# Rhizobium favelukesii 50S ribosomal protein L18 (rplR)

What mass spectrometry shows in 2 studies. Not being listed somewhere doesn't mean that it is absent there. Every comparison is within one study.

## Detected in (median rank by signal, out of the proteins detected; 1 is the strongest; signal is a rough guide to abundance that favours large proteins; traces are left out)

cultured cells [#20 of 3300 (1 study)]

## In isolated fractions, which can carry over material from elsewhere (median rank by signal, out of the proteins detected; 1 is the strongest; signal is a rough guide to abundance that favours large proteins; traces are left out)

cultured cells, membranes [#100 of 2800 (1 study)]
cultured cells, cytosol [#100 of 1800 (1 study)]
cultured cells, culture medium [#200 of 1000 (1 study)]